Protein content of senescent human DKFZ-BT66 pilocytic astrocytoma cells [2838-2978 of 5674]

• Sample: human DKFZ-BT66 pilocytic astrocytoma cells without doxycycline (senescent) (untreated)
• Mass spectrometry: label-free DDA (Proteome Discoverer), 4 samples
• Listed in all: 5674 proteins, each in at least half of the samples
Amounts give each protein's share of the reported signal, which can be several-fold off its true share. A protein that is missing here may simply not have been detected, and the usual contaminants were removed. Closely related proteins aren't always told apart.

{"Rank": 2838, "Gene": "PARN", "Accession": "O95453", "Protein name": "Poly(A)-specific ribonuclease PARN", "Abundance (ppm)": 20, "Found in": "4/4"}
{"Rank": 2839, "Gene": "TOLLIP", "Accession": "Q9H0E2", "Protein name": "Toll-interacting protein", "Abundance (ppm)": 20, "Found in": "4/4"}
{"Rank": 2840, "Gene": "CEBPZ", "Accession": "Q03701", "Protein name": "CCAAT/enhancer-binding protein zeta", "Abundance (ppm)": 20, "Found in": "4/4"}
{"Rank": 2841, "Gene": "ELP1", "Accession": "O95163", "Protein name": "Elongator complex protein 1", "Abundance (ppm)": 20, "Found in": "4/4"}
{"Rank": 2842, "Gene": "KANK1", "Accession": "Q14678", "Protein name": "KN motif and ankyrin repeat domain-containing protein 1", "Abundance (ppm)": 20, "Found in": "4/4"}
{"Rank": 2843, "Gene": "GTPBP1", "Accession": "O00178", "Protein name": "GTP-binding protein 1", "Abundance (ppm)": 20, "Found in": "4/4"}
{"Rank": 2844, "Gene": "AQR", "Accession": "O60306", "Protein name": "RNA helicase aquarius", "Abundance (ppm)": 20, "Found in": "4/4"}
{"Rank": 2845, "Gene": "TIPRL", "Accession": "O75663", "Protein name": "TIP41-like protein", "Abundance (ppm)": 20, "Found in": "4/4"}
{"Rank": 2846, "Gene": "RRP9", "Accession": "O43818", "Protein name": "U3 small nucleolar RNA-interacting protein 2", "Abundance (ppm)": 20, "Found in": "4/4"}
{"Rank": 2847, "Gene": "NAPG", "Accession": "Q99747", "Protein name": "Gamma-soluble NSF attachment protein", "Abundance (ppm)": 20, "Found in": "4/4"}
{"Rank": 2848, "Gene": "HDAC6", "Accession": "Q9UBN7", "Protein name": "Protein deacetylase HDAC6", "Abundance (ppm)": 20, "Found in": "4/4"}
{"Rank": 2849, "Gene": "VPS50", "Accession": "Q96JG6", "Protein name": "Syndetin", "Abundance (ppm)": 20, "Found in": "4/4"}
{"Rank": 2850, "Gene": "ECHDC1", "Accession": "Q9NTX5", "Protein name": "Ethylmalonyl-CoA decarboxylase", "Abundance (ppm)": 20, "Found in": "4/4"}
{"Rank": 2851, "Gene": "COA3", "Accession": "Q9Y2R0", "Protein name": "Cytochrome c oxidase assembly factor 3 homolog, mitochondrial", "Abundance (ppm)": 20, "Found in": "4/4"}
{"Rank": 2852, "Gene": "CPSF3", "Accession": "Q9UKF6", "Protein name": "Cleavage and polyadenylation specificity factor subunit 3", "Abundance (ppm)": 20, "Found in": "4/4"}
{"Rank": 2853, "Gene": "H1-3", "Accession": "P16402", "Protein name": "Histone H1.3", "Abundance (ppm)": 19, "Found in": "4/4"}
{"Rank": 2854, "Gene": "SLC9A1", "Accession": "P19634", "Protein name": "Sodium/hydrogen exchanger 1", "Abundance (ppm)": 19, "Found in": "4/4"}
{"Rank": 2855, "Gene": "NELFE", "Accession": "P18615", "Protein name": "Negative elongation factor E", "Abundance (ppm)": 19, "Found in": "4/4"}
{"Rank": 2856, "Gene": "CD14", "Accession": "P08571", "Protein name": "Monocyte differentiation antigen CD14", "Abundance (ppm)": 19, "Found in": "4/4"}
{"Rank": 2857, "Gene": "GALNS", "Accession": "P34059", "Protein name": "N-acetylgalactosamine-6-sulfatase", "Abundance (ppm)": 19, "Found in": "4/4"}
{"Rank": 2858, "Gene": "LNPK", "Accession": "Q9C0E8", "Protein name": "Endoplasmic reticulum junction formation protein lunapark", "Abundance (ppm)": 19, "Found in": "4/4"}
{"Rank": 2859, "Gene": "VAMP3", "Accession": "Q15836", "Protein name": "Vesicle-associated membrane protein 3", "Abundance (ppm)": 19, "Found in": "4/4"}
{"Rank": 2860, "Gene": "TATDN1", "Accession": "Q6P1N9", "Protein name": "Deoxyribonuclease TATDN1", "Abundance (ppm)": 19, "Found in": "4/4"}
{"Rank": 2861, "Gene": "NHLRC2", "Accession": "Q8NBF2", "Protein name": "NHL repeat-containing protein 2", "Abundance (ppm)": 19, "Found in": "4/4"}
{"Rank": 2862, "Gene": "MRPL22", "Accession": "Q9NWU5", "Protein name": "Large ribosomal subunit protein uL22m", "Abundance (ppm)": 19, "Found in": "4/4"}
{"Rank": 2863, "Gene": "MCM3AP", "Accession": "O60318", "Protein name": "Germinal-center associated nuclear protein", "Abundance (ppm)": 19, "Found in": "4/4"}
{"Rank": 2864, "Gene": "RING1", "Accession": "Q06587", "Protein name": "E3 ubiquitin-protein ligase RING1", "Abundance (ppm)": 19, "Found in": "4/4"}
{"Rank": 2865, "Gene": "ABCB7", "Accession": "O75027", "Protein name": "Iron-sulfur clusters transporter ABCB7, mitochondrial", "Abundance (ppm)": 19, "Found in": "4/4"}
{"Rank": 2866, "Gene": "UBE2E3", "Accession": "Q969T4", "Protein name": "Ubiquitin-conjugating enzyme E2 E3", "Abundance (ppm)": 19, "Found in": "4/4"}
{"Rank": 2867, "Gene": "CDK4", "Accession": "P11802", "Protein name": "Cyclin-dependent kinase 4", "Abundance (ppm)": 19, "Found in": "4/4"}
{"Rank": 2868, "Gene": "MARCHF5", "Accession": "Q9NX47", "Protein name": "E3 ubiquitin-protein ligase MARCHF5", "Abundance (ppm)": 19, "Found in": "4/4"}
{"Rank": 2869, "Gene": "SNX5", "Accession": "Q9Y5X3", "Protein name": "Sorting nexin-5", "Abundance (ppm)": 19, "Found in": "4/4"}
{"Rank": 2870, "Gene": "PTPRG", "Accession": "P23470", "Protein name": "Receptor-type tyrosine-protein phosphatase gamma", "Abundance (ppm)": 19, "Found in": "4/4"}
{"Rank": 2871, "Gene": "SH3GLB2", "Accession": "Q9NR46", "Protein name": "Endophilin-B2", "Abundance (ppm)": 19, "Found in": "4/4"}
{"Rank": 2872, "Gene": "DDX47", "Accession": "Q9H0S4", "Protein name": "Probable ATP-dependent RNA helicase DDX47", "Abundance (ppm)": 19, "Found in": "4/4"}
{"Rank": 2873, "Gene": "GNAQ", "Accession": "P50148", "Protein name": "Guanine nucleotide-binding protein G(q) subunit alpha", "Abundance (ppm)": 19, "Found in": "4/4"}
{"Rank": 2874, "Gene": "CNOT2", "Accession": "Q9NZN8", "Protein name": "CCR4-NOT transcription complex subunit 2", "Abundance (ppm)": 19, "Found in": "4/4"}
{"Rank": 2875, "Gene": "GMPPA", "Accession": "Q96IJ6", "Protein name": "Mannose-1-phosphate guanylyltransferase regulatory subunit alpha", "Abundance (ppm)": 19, "Found in": "4/4"}
{"Rank": 2876, "Gene": "SPTLC1", "Accession": "O15269", "Protein name": "Serine palmitoyltransferase 1", "Abundance (ppm)": 19, "Found in": "4/4"}
{"Rank": 2877, "Gene": "PUS1", "Accession": "Q9Y606", "Protein name": "Pseudouridylate synthase 1 homolog", "Abundance (ppm)": 19, "Found in": "4/4"}
{"Rank": 2878, "Gene": "REPS1", "Accession": "Q96D71", "Protein name": "RalBP1-associated Eps domain-containing protein 1", "Abundance (ppm)": 19, "Found in": "4/4"}
{"Rank": 2879, "Gene": "NFIC", "Accession": "P08651", "Protein name": "Nuclear factor 1 C-type", "Abundance (ppm)": 19, "Found in": "4/4"}
{"Rank": 2880, "Gene": "COX20", "Accession": "Q5RI15", "Protein name": "Cytochrome c oxidase assembly protein COX20, mitochondrial", "Abundance (ppm)": 19, "Found in": "4/4"}
{"Rank": 2881, "Gene": "NPM3", "Accession": "O75607", "Protein name": "Nucleoplasmin-3", "Abundance (ppm)": 19, "Found in": "4/4"}
{"Rank": 2882, "Gene": "FKBP15", "Accession": "Q5T1M5", "Protein name": "FK506-binding protein 15", "Abundance (ppm)": 19, "Found in": "4/4"}
{"Rank": 2883, "Gene": "VCAN", "Accession": "P13611", "Protein name": "Versican core protein", "Abundance (ppm)": 19, "Found in": "4/4"}
{"Rank": 2884, "Gene": "FBXL20", "Accession": "Q96IG2", "Protein name": "F-box/LRR-repeat protein 20", "Abundance (ppm)": 19, "Found in": "4/4"}
{"Rank": 2885, "Gene": "PUM2", "Accession": "Q8TB72", "Protein name": "Pumilio homolog 2", "Abundance (ppm)": 19, "Found in": "4/4"}
{"Rank": 2886, "Gene": "CAMK2G", "Accession": "Q13555", "Protein name": "Calcium/calmodulin-dependent protein kinase type II subunit gamma", "Abundance (ppm)": 19, "Found in": "4/4"}
{"Rank": 2887, "Gene": "ELP3", "Accession": "Q9H9T3", "Protein name": "Elongator complex protein 3", "Abundance (ppm)": 19, "Found in": "4/4"}
{"Rank": 2888, "Gene": "DNAJC9", "Accession": "Q8WXX5", "Protein name": "DnaJ homolog subfamily C member 9", "Abundance (ppm)": 19, "Found in": "4/4"}
{"Rank": 2889, "Gene": "STK24", "Accession": "Q9Y6E0", "Protein name": "Serine/threonine-protein kinase 24", "Abundance (ppm)": 19, "Found in": "4/4"}
{"Rank": 2890, "Gene": "NCOA5", "Accession": "Q9HCD5", "Protein name": "Nuclear receptor coactivator 5", "Abundance (ppm)": 19, "Found in": "4/4"}
{"Rank": 2891, "Gene": "SIN3A", "Accession": "Q96ST3", "Protein name": "Paired amphipathic helix protein Sin3a", "Abundance (ppm)": 19, "Found in": "4/4"}
{"Rank": 2892, "Gene": "RRP1B", "Accession": "Q14684", "Protein name": "Ribosomal RNA processing protein 1 homolog B", "Abundance (ppm)": 19, "Found in": "4/4"}
{"Rank": 2893, "Gene": "DRAP1", "Accession": "Q14919", "Protein name": "Dr1-associated corepressor", "Abundance (ppm)": 19, "Found in": "4/4"}
{"Rank": 2894, "Gene": "BAK1", "Accession": "Q16611", "Protein name": "Bcl-2 homologous antagonist/killer", "Abundance (ppm)": 19, "Found in": "4/4"}
{"Rank": 2895, "Gene": "MRPL10", "Accession": "Q7Z7H8", "Protein name": "Large ribosomal subunit protein uL10m", "Abundance (ppm)": 19, "Found in": "4/4"}
{"Rank": 2896, "Gene": "HLA-E", "Accession": "P13747", "Protein name": "HLA class I histocompatibility antigen, alpha chain E", "Abundance (ppm)": 19, "Found in": "4/4"}
{"Rank": 2897, "Gene": "ABCF3", "Accession": "Q9NUQ8", "Protein name": "ATP-binding cassette sub-family F member 3", "Abundance (ppm)": 19, "Found in": "4/4"}
{"Rank": 2898, "Gene": "MEX3B", "Accession": "Q6ZN04", "Protein name": "RNA-binding protein MEX3B", "Abundance (ppm)": 19, "Found in": "4/4"}
{"Rank": 2899, "Gene": "TMX2", "Accession": "Q9Y320", "Protein name": "Thioredoxin-related transmembrane protein 2", "Abundance (ppm)": 19, "Found in": "4/4"}
{"Rank": 2900, "Gene": "MRPL40", "Accession": "Q9NQ50", "Protein name": "Large ribosomal subunit protein mL40", "Abundance (ppm)": 19, "Found in": "4/4"}
{"Rank": 2901, "Gene": "INA", "Accession": "Q16352", "Protein name": "Alpha-internexin", "Abundance (ppm)": 19, "Found in": "4/4"}
{"Rank": 2902, "Gene": "WDR36", "Accession": "Q8NI36", "Protein name": "WD repeat-containing protein 36", "Abundance (ppm)": 19, "Found in": "4/4"}
{"Rank": 2903, "Gene": "HS2ST1", "Accession": "Q7LGA3", "Protein name": "Heparan sulfate 2-O-sulfotransferase 1", "Abundance (ppm)": 19, "Found in": "4/4"}
{"Rank": 2904, "Gene": "PSME3IP1", "Accession": "Q9GZU8", "Protein name": "PSME3-interacting protein", "Abundance (ppm)": 19, "Found in": "4/4"}
{"Rank": 2905, "Gene": "TCF20", "Accession": "Q9UGU0", "Protein name": "Transcription factor 20", "Abundance (ppm)": 18, "Found in": "4/4"}
{"Rank": 2906, "Gene": "RELA", "Accession": "Q04206", "Protein name": "Transcription factor p65", "Abundance (ppm)": 18, "Found in": "4/4"}
{"Rank": 2907, "Gene": "GRK2", "Accession": "P25098", "Protein name": "Beta-adrenergic receptor kinase 1", "Abundance (ppm)": 18, "Found in": "4/4"}
{"Rank": 2908, "Gene": "FKBP7", "Accession": "Q9Y680", "Protein name": "Peptidyl-prolyl cis-trans isomerase FKBP7", "Abundance (ppm)": 18, "Found in": "4/4"}
{"Rank": 2909, "Gene": "EIF2B5", "Accession": "Q13144", "Protein name": "Translation initiation factor eIF2B subunit epsilon", "Abundance (ppm)": 18, "Found in": "4/4"}
{"Rank": 2910, "Gene": "PPME1", "Accession": "Q9Y570", "Protein name": "Protein phosphatase methylesterase 1", "Abundance (ppm)": 18, "Found in": "4/4"}
{"Rank": 2911, "Gene": "CENPB", "Accession": "P07199", "Protein name": "Major centromere autoantigen B", "Abundance (ppm)": 18, "Found in": "4/4"}
{"Rank": 2912, "Gene": "SH3GLB1", "Accession": "Q9Y371", "Protein name": "Endophilin-B1", "Abundance (ppm)": 18, "Found in": "4/4"}
{"Rank": 2913, "Gene": "PPM1A", "Accession": "P35813", "Protein name": "Protein phosphatase 1A", "Abundance (ppm)": 18, "Found in": "4/4"}
{"Rank": 2914, "Gene": "PRPF39", "Accession": "Q86UA1", "Protein name": "Pre-mRNA-processing factor 39", "Abundance (ppm)": 18, "Found in": "4/4"}
{"Rank": 2915, "Gene": "AP1S1", "Accession": "P61966", "Protein name": "AP-1 complex subunit sigma-1A", "Abundance (ppm)": 18, "Found in": "4/4"}
{"Rank": 2916, "Gene": "PPP2R1B", "Accession": "P30154", "Protein name": "Serine/threonine-protein phosphatase 2A 65 kDa regulatory subunit A beta isoform", "Abundance (ppm)": 18, "Found in": "4/4"}
{"Rank": 2917, "Gene": "AAK1", "Accession": "Q2M2I8", "Protein name": "AP2-associated protein kinase 1", "Abundance (ppm)": 18, "Found in": "4/4"}
{"Rank": 2918, "Gene": "GFUS", "Accession": "Q13630", "Protein name": "GDP-L-fucose synthase", "Abundance (ppm)": 18, "Found in": "4/4"}
{"Rank": 2919, "Gene": "EXOSC8", "Accession": "Q96B26", "Protein name": "Exosome complex component RRP43", "Abundance (ppm)": 18, "Found in": "4/4"}
{"Rank": 2920, "Gene": "PPP5C", "Accession": "P53041", "Protein name": "Serine/threonine-protein phosphatase 5", "Abundance (ppm)": 18, "Found in": "4/4"}
{"Rank": 2921, "Gene": "NINJ1", "Accession": "Q92982", "Protein name": "Ninjurin-1", "Abundance (ppm)": 18, "Found in": "4/4"}
{"Rank": 2922, "Gene": "C11orf54", "Accession": "Q9H0W9", "Protein name": "Ester hydrolase C11orf54", "Abundance (ppm)": 18, "Found in": "4/4"}
{"Rank": 2923, "Gene": "CTR9", "Accession": "Q6PD62", "Protein name": "RNA polymerase-associated protein CTR9 homolog", "Abundance (ppm)": 18, "Found in": "4/4"}
{"Rank": 2924, "Gene": "NACC1", "Accession": "Q96RE7", "Protein name": "Nucleus accumbens-associated protein 1", "Abundance (ppm)": 18, "Found in": "4/4"}
{"Rank": 2925, "Gene": "ACSF2", "Accession": "Q96CM8", "Protein name": "Medium-chain acyl-CoA ligase ACSF2, mitochondrial", "Abundance (ppm)": 18, "Found in": "4/4"}
{"Rank": 2926, "Gene": "TRAPPC3", "Accession": "O43617", "Protein name": "Trafficking protein particle complex subunit 3", "Abundance (ppm)": 18, "Found in": "4/4"}
{"Rank": 2927, "Gene": "EML2", "Accession": "O95834", "Protein name": "Echinoderm microtubule-associated protein-like 2", "Abundance (ppm)": 18, "Found in": "4/4"}
{"Rank": 2928, "Gene": "PQBP1", "Accession": "O60828", "Protein name": "Polyglutamine-binding protein 1", "Abundance (ppm)": 18, "Found in": "4/4"}
{"Rank": 2929, "Gene": "WBP2", "Accession": "Q969T9", "Protein name": "WW domain-binding protein 2", "Abundance (ppm)": 18, "Found in": "4/4"}
{"Rank": 2930, "Gene": "POLDIP3", "Accession": "Q9BY77", "Protein name": "Polymerase delta-interacting protein 3", "Abundance (ppm)": 18, "Found in": "4/4"}
{"Rank": 2931, "Gene": "TACC1", "Accession": "O75410", "Protein name": "Transforming acidic coiled-coil-containing protein 1", "Abundance (ppm)": 18, "Found in": "4/4"}
{"Rank": 2932, "Gene": "SRP19", "Accession": "P09132", "Protein name": "Signal recognition particle 19 kDa protein", "Abundance (ppm)": 18, "Found in": "4/4"}
{"Rank": 2933, "Gene": "CYB5R2", "Accession": "Q6BCY4", "Protein name": "NADH-cytochrome b5 reductase 2", "Abundance (ppm)": 18, "Found in": "4/4"}
{"Rank": 2934, "Gene": "EMG1", "Accession": "Q92979", "Protein name": "Ribosomal RNA small subunit methyltransferase NEP1", "Abundance (ppm)": 18, "Found in": "4/4"}
{"Rank": 2935, "Gene": "EXOC4", "Accession": "Q96A65", "Protein name": "Exocyst complex component 4", "Abundance (ppm)": 18, "Found in": "4/4"}
{"Rank": 2936, "Gene": "CASP3", "Accession": "P42574", "Protein name": "Caspase-3", "Abundance (ppm)": 18, "Found in": "4/4"}
{"Rank": 2937, "Gene": "PCOLCE", "Accession": "Q15113", "Protein name": "Procollagen C-endopeptidase enhancer 1", "Abundance (ppm)": 18, "Found in": "4/4"}
{"Rank": 2938, "Gene": "VAC14", "Accession": "Q08AM6", "Protein name": "Protein VAC14 homolog", "Abundance (ppm)": 18, "Found in": "4/4"}
{"Rank": 2939, "Gene": "UBLCP1", "Accession": "Q8WVY7", "Protein name": "Ubiquitin-like domain-containing CTD phosphatase 1", "Abundance (ppm)": 18, "Found in": "4/4"}
{"Rank": 2940, "Gene": "TMEM51", "Accession": "Q9NW97", "Protein name": "Transmembrane protein 51", "Abundance (ppm)": 18, "Found in": "4/4"}
{"Rank": 2941, "Gene": "GNG2", "Accession": "P59768", "Protein name": "Guanine nucleotide-binding protein G(I)/G(S)/G(O) subunit gamma-2", "Abundance (ppm)": 18, "Found in": "4/4"}
{"Rank": 2942, "Gene": "RFC3", "Accession": "P40938", "Protein name": "Replication factor C subunit 3", "Abundance (ppm)": 18, "Found in": "4/4"}
{"Rank": 2943, "Gene": "TFB1M", "Accession": "Q8WVM0", "Protein name": "Dimethyladenosine transferase 1, mitochondrial", "Abundance (ppm)": 18, "Found in": "4/4"}
{"Rank": 2944, "Gene": "IL6", "Accession": "P05231", "Protein name": "Interleukin-6", "Abundance (ppm)": 18, "Found in": "4/4"}
{"Rank": 2945, "Gene": "MAIP1", "Accession": "Q8WWC4", "Protein name": "m-AAA protease-interacting protein 1, mitochondrial", "Abundance (ppm)": 18, "Found in": "4/4"}
{"Rank": 2946, "Gene": "TNFAIP8", "Accession": "O95379", "Protein name": "Tumor necrosis factor alpha-induced protein 8", "Abundance (ppm)": 18, "Found in": "4/4"}
{"Rank": 2947, "Gene": "ALAD", "Accession": "P13716", "Protein name": "Delta-aminolevulinic acid dehydratase", "Abundance (ppm)": 18, "Found in": "4/4"}
{"Rank": 2948, "Gene": "RAD23A", "Accession": "P54725", "Protein name": "UV excision repair protein RAD23 homolog A", "Abundance (ppm)": 18, "Found in": "4/4"}
{"Rank": 2949, "Gene": "ERI3", "Accession": "O43414", "Protein name": "ERI1 exoribonuclease 3", "Abundance (ppm)": 18, "Found in": "4/4"}
{"Rank": 2950, "Gene": "CHCHD2", "Accession": "Q9Y6H1", "Protein name": "Coiled-coil-helix-coiled-coil-helix domain-containing protein 2", "Abundance (ppm)": 18, "Found in": "4/4"}
{"Rank": 2951, "Gene": "KDM3B", "Accession": "Q7LBC6", "Protein name": "Lysine-specific demethylase 3B", "Abundance (ppm)": 18, "Found in": "4/4"}
{"Rank": 2952, "Gene": "VKORC1L1", "Accession": "Q8N0U8", "Protein name": "Vitamin K epoxide reductase complex subunit 1-like protein 1", "Abundance (ppm)": 18, "Found in": "4/4"}
{"Rank": 2953, "Gene": "SP1", "Accession": "P08047", "Protein name": "Transcription factor Sp1", "Abundance (ppm)": 18, "Found in": "4/4"}
{"Rank": 2954, "Gene": "ARMT1", "Accession": "Q9H993", "Protein name": "Damage-control phosphatase ARMT1", "Abundance (ppm)": 18, "Found in": "4/4"}
{"Rank": 2955, "Gene": "MRPL3", "Accession": "P09001", "Protein name": "Large ribosomal subunit protein uL3m", "Abundance (ppm)": 18, "Found in": "4/4"}
{"Rank": 2956, "Gene": "IFI35", "Accession": "P80217", "Protein name": "Interferon-induced 35 kDa protein", "Abundance (ppm)": 18, "Found in": "4/4"}
{"Rank": 2957, "Gene": "EPN1", "Accession": "Q9Y6I3", "Protein name": "Epsin-1", "Abundance (ppm)": 18, "Found in": "4/4"}
{"Rank": 2958, "Gene": "SPG7", "Accession": "Q9UQ90", "Protein name": "Mitochondrial inner membrane m-AAA protease component paraplegin", "Abundance (ppm)": 18, "Found in": "4/4"}
{"Rank": 2959, "Gene": "SRPX2", "Accession": "O60687", "Protein name": "Sushi repeat-containing protein SRPX2", "Abundance (ppm)": 18, "Found in": "4/4"}
{"Rank": 2960, "Gene": "DERA", "Accession": "Q9Y315", "Protein name": "Deoxyribose-phosphate aldolase", "Abundance (ppm)": 18, "Found in": "4/4"}
{"Rank": 2961, "Gene": "GATAD2B", "Accession": "Q8WXI9", "Protein name": "Transcriptional repressor p66-beta", "Abundance (ppm)": 18, "Found in": "4/4"}
{"Rank": 2962, "Gene": "ELMO2", "Accession": "Q96JJ3", "Protein name": "Engulfment and cell motility protein 2", "Abundance (ppm)": 18, "Found in": "4/4"}
{"Rank": 2963, "Gene": "AGAP3", "Accession": "Q96P47", "Protein name": "Arf-GAP with GTPase, ANK repeat and PH domain-containing protein 3", "Abundance (ppm)": 18, "Found in": "4/4"}
{"Rank": 2964, "Gene": "EPHB2", "Accession": "P29323", "Protein name": "Ephrin type-B receptor 2", "Abundance (ppm)": 18, "Found in": "4/4"}
{"Rank": 2965, "Gene": "KIAA2013", "Accession": "Q8IYS2", "Protein name": "Uncharacterized protein KIAA2013", "Abundance (ppm)": 18, "Found in": "4/4"}
{"Rank": 2966, "Gene": "ADNP", "Accession": "Q9H2P0", "Protein name": "Activity-dependent neuroprotector homeobox protein", "Abundance (ppm)": 18, "Found in": "4/4"}
{"Rank": 2967, "Gene": "NELFCD", "Accession": "Q8IXH7", "Protein name": "Negative elongation factor C/D", "Abundance (ppm)": 18, "Found in": "4/4"}
{"Rank": 2968, "Gene": "CPPED1", "Accession": "Q9BRF8", "Protein name": "Serine/threonine-protein phosphatase CPPED1", "Abundance (ppm)": 17, "Found in": "4/4"}
{"Rank": 2969, "Gene": "LSM12", "Accession": "Q3MHD2", "Protein name": "Protein LSM12", "Abundance (ppm)": 17, "Found in": "4/4"}
{"Rank": 2970, "Gene": "EARS2", "Accession": "Q5JPH6", "Protein name": "Nondiscriminating glutamyl-tRNA synthetase EARS2, mitochondrial", "Abundance (ppm)": 17, "Found in": "4/4"}
{"Rank": 2971, "Gene": "ALDH16A1", "Accession": "Q8IZ83", "Protein name": "Aldehyde dehydrogenase family 16 member A1", "Abundance (ppm)": 17, "Found in": "4/4"}
{"Rank": 2972, "Gene": "CBFB", "Accession": "Q13951", "Protein name": "Core-binding factor subunit beta", "Abundance (ppm)": 17, "Found in": "4/4"}
{"Rank": 2973, "Gene": "MAPK14", "Accession": "Q16539", "Protein name": "Mitogen-activated protein kinase 14", "Abundance (ppm)": 17, "Found in": "4/4"}
{"Rank": 2974, "Gene": "DNAJC7", "Accession": "Q99615", "Protein name": "DnaJ homolog subfamily C member 7", "Abundance (ppm)": 17, "Found in": "4/4"}
{"Rank": 2975, "Gene": "TRIP11", "Accession": "Q15643", "Protein name": "Thyroid receptor-interacting protein 11", "Abundance (ppm)": 17, "Found in": "4/4"}
{"Rank": 2976, "Gene": "KRT19", "Accession": "P08727", "Protein name": "Keratin, type I cytoskeletal 19", "Abundance (ppm)": 17, "Found in": "3/4"}
{"Rank": 2977, "Gene": "TRNT1", "Accession": "Q96Q11", "Protein name": "CCA tRNA nucleotidyltransferase 1, mitochondrial", "Abundance (ppm)": 17, "Found in": "4/4"}
{"Rank": 2978, "Gene": "AIDA", "Accession": "Q96BJ3", "Protein name": "Axin interactor, dorsalization-associated protein", "Abundance (ppm)": 17, "Found in": "4/4"}